## pcb-7, Proteasome subunit beta in Neurospora crassa

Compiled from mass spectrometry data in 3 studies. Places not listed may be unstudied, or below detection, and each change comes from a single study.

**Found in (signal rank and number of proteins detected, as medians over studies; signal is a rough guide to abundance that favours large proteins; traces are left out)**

• conidia  #560 of 3600 (1 study)
• mycelium  #570 of 3600 (1 study)
• cultured cells  #810 of 3200 (2 studies, 760 to 870)